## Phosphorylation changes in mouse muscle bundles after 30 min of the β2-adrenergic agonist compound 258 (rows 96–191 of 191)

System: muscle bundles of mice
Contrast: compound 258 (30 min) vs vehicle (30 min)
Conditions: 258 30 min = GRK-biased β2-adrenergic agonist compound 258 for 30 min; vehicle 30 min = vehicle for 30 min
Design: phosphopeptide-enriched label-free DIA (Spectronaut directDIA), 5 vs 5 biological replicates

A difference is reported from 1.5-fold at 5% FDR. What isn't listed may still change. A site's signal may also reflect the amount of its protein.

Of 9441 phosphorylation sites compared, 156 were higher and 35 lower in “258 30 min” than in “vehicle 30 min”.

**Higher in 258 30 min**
Ank3 T1803 [G5E8K5]: 4.1×, 5/5 agree, q=7e-05; Lmo7 S699 [E9PYF4]: 4.1×, 5/5 agree, q=7e-05; Cdk16 S110 [Q04735]: 4.1×, 5/5 agree, q=0.0003; Herc1 S2718 [E9PZP8]: 4×, 5/5 agree, q=0.003; Cdk16 S153 [Q04735]: 3.7×, 5/5 agree, q=0.001; Bccip S283 [Q9CWI3]: 3.7×, 5/5 agree, q=0.003; Srp14 S45 [P16254]: 3.7×, 5/5 agree, q=0.002; Rbm14 S618 [Q8C2Q3]: 3.7×, 5/5 agree, q=0.004; Phka2 S729 [Q8BWJ3]: 3.6×, 4/4 agree, q=0.01; Mylk2 S161 [Q8VCR8]: 3.6×, 5/5 agree, q=0.003; Dennd5b S833 [A2RSQ0]: 3.5×, 4/4 agree, q=0.002; Lmtk2 S781 [Q3TYD6]: 3.5×, 4/4 agree, q=0.004; Neb T7317 [A0A571BF58]: 3.5×, 5/5 agree, q=0.03; Adss1 S7 [P28650]: 3.5×, 5/5 agree, q=0.005; Rrad S26 [O88667]: 3.5×, 4/4 agree, q=0.02; Speg S2019 and/or S2020 [Q62407]: 3.4×, 5/5 agree, q=0.0003.
Samd4a S168 [Q8CBY1]: 3.4×, 5/5 agree, q=0.04; Plekhh3 S56 [Q8VCE9]: 3.4×, 4/4 agree, q=0.01; Zfyve19 S219 [Q9DAZ9]: 3.4×, 4/4 agree, q=0.03; Sec22b S137 [O08547]: 3.2×, 5/5 agree, q=0.0004; Mast2 S1275 [Q60592]: 3.1×, 4/4 agree, q=0.01; Gpr107 S537 [Q8BUV8]: 3.1×, 5/5 agree, q=0.002; Acin1 S561 [Q9JIX8]: 3×, 5/5 agree, q=0.03; Hnrnpk S379 [P61979]: 2.9×, 5/5 agree, q=0.002; Macf1 S2823 [Q9QXZ0]: 2.9×, 5/5 agree, q=0.04; Spag9 S705 [Q58A65]: 2.9×, 5/5 agree, q=0.003; Phkb S19 [Q7TSH2]: 2.8×, 5/5 agree, q=0.04; Txlng S79 [Q8BHN1]: 2.8×, 5/5 agree, q=0.0005; Plec S1562 [Q9QXS1]: 2.8×, 5/5 agree, q=0.007; Map7d1 S234 [A2AJI0]: 2.8×, 5/5 agree, q=0.02; Gys1 S711 [Q9Z1E4]: 2.8×, 5/5 agree, q=0.005; Fhip1b S863 [Q3U2I3]: 2.8×, 5/5 agree, q=0.04.
Cmya5 S199 [Q70KF4]: 2.8×, 5/5 agree, q=0.0009; Fhod3 S345 [Q76LL6]: 2.7×, 5/5 agree, q=0.04; Eepd1 S25 [Q3TGW2]: 2.6×, 5/5 agree, q=0.03; Myo18b S2409 [E9PV66]: 2.6×, 5/5 agree, q=0.005; Arhgef7 S776 [Q9ES28]: 2.6×, 5/5 agree, q=0.001; Tmem201 S454 [A2A8U2]: 2.6×, 5/5 agree, q=0.002; Phka1 S986 [P18826]: 2.5×, 5/5 agree, q=0.03; Lmo7 S1516 [E9PYF4]: 2.5×, 5/5 agree, q=0.005; Ahnak S1067 [E9Q616]: 2.5×, 5/5 agree, q=0.0008; Tbc1d10b S673 [Q8BHL3]: 2.5×, 5/5 agree, q=0.04; Tpcn1 S797 [Q9EQJ0]: 2.5×, 5/5 agree, q=0.02; Tom1 S405 [O88746]: 2.4×, 4/4 agree, q=0.04; Hps5 S693 [P59438]: 2.4×, 5/5 agree, q=0.03; Tex2 S294 [Q6ZPJ0]: 2.4×, 5/5 agree, q=0.005; Cdk16 S138 [Q04735]: 2.4×, 5/5 agree, q=0.001; Dnaja4 S373 [Q9JMC3]: 2.4×, 5/5 agree, q=0.03.
Cbx5 S93 [Q61686]: 2.3×, 5/5 agree, q=0.03; Jph1 S216 [Q9ET80]: 2.3×, 5/5 agree, q=0.02; Pvalb S24 [P32848]: 2.3×, 5/5 agree, q=0.01; Speg S2461 [Q62407]: 2.3×, 4/4 agree, q=0.01; Nav3 S1116 [Q80TN7]: 2.2×, 5/5 agree, q=0.003; Ank3 S1451 [G5E8K5]: 2.2×, 5/5 agree, q=0.03; Mark3 S419 [Q03141]: 2.2×, 5/5 agree, q=0.001; Svil S857 [Q8K4L3]: 2.2×, 5/5 agree, q=0.008; Ppp1r12b S941 [Q8BG95]: 2.2×, 5/5 agree, q=0.03; Brwd1 S697 [Q921C3]: 2.2×, 5/5 agree, q=0.02; Arhgef6 S679 [Q8K4I3]: 2.2×, 5/5 agree, q=0.001; Ryr1 S1339 [E9PZQ0]: 2.2×, 5/5 agree, q=0.004; Mast4 S1465 [Q811L6]: 2.2×, 5/5 agree, q=0.01; Map4k5 S433 [Q8BPM2]: 2.2×, 4/4 agree, q=0.02; Nck1 S85 [Q99M51]: 2.1×, 5/5 agree, q=0.0008; Arhgef6 S639 [Q8K4I3]: 2.1×, 5/5 agree, q=0.003.
Mef2d S121 [Q63943]: 2.1×, 5/5 agree, q=0.03; Uncharacterized protein C4orf54 homolog (E0CYV9 S1271): 2.1×, 5/5 agree, q=0.002; Nsfl1c S176 [Q9CZ44]: 2×, 5/5 agree, q=0.002; Sync S314 [Q9EPM5]: 2×, 5/5 agree, q=0.01; Rab12 S15 [P35283]: 2×, 5/5 agree, q=0.04; Kalrn S1771 [A2CG49]: 2×, 5/5 agree, q=0.04; Obscn S5699 [A2AAJ9]: 1.9×, 5/5 agree, q=0.01; Stim2 S626 [P83093]: 1.9×, 5/5 agree, q=0.02; Ppp2r5d S566 [Q7TNL5]: 1.9×, 5/5 agree, q=0.03; Klc2 S505 [O88448]: 1.9×, 5/5 agree, q=0.01; Phka2 S1015 [Q8BWJ3]: 1.9×, 5/5 agree, q=0.009; Myom1 S133 [Q62234]: 1.9×, 5/5 agree, q=0.009; Szrd1 S39 [Q6NXN1]: 1.9×, 5/5 agree, q=0.04; Neb S40 [A0A571BF58]: 1.9×, 5/5 agree, q=0.04; Lyst S1016 [P97412]: 1.8×, 5/5 agree, q=0.03; Osbpl11 S194 [Q8CI95]: 1.8×, 5/5 agree, q=0.003.
Tnnt3 S162 [Q9QZ47]: 1.8×, 5/5 agree, q=0.03; Mettl22 S120 [Q8R1C6]: 1.8×, 5/5 agree, q=0.03; Nop56 S554 [Q9D6Z1]: 1.8×, 5/5 agree, q=0.002; Wnk2 S1797 [Q3UH66]: 1.8×, 5/5 agree, q=0.04; Eif4b S422 [Q8BGD9]: 1.8×, 5/5 agree, q=0.01; Dennd5a S851 [Q6PAL8]: 1.8×, 5/5 agree, q=0.008; Pi4kb S511 [Q8BKC8]: 1.8×, 5/5 agree, q=0.03; Rps6ka3 S415 [P18654]: 1.8×, 5/5 agree, q=0.02; Smtnl2 S339 [Q8CI12]: 1.8×, 5/5 agree, q=0.03; Ttn T252 [A2ASS6]: 1.7×, 5/5 agree, q=0.04; Ark2n S66 [Q8BH50]: 1.7×, 5/5 agree, q=0.02; Plec S4393 [Q9QXS1]: 1.7×, 5/5 agree, q=0.008; Smtn S798 [Q921U8]: 1.7×, 5/5 agree, q=0.04; Cyb5b S33 [Q9CQX2]: 1.7×, 5/5 agree, q=0.03; Eif4b S445 [Q8BGD9]: 1.6×, 5/5 agree, q=0.04; Lnpk S411 [Q7TQ95]: 1.6×, 5/5 agree, q=0.04.